== Cavia porcellus Dhrs13 (dehydrogenase/reductase SDR family member 13) ==

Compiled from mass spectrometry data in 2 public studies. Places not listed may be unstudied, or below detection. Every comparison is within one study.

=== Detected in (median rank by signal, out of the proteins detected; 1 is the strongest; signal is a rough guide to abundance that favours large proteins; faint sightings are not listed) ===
  retina: no. 2200 of 6600 (1 study)

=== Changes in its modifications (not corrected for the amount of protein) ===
  S351 phosphorylation (XP_003469759.1): left ventricle free wall of guinea pig hearts; aortic constriction plus isoproterenol heart failure vs sham control: 1.6x lower (n=4)
  S357 phosphorylation (XP_003469759.1): left ventricle free wall of guinea pig hearts; aortic constriction plus isoproterenol heart failure vs sham control: 1.8x lower (n=4)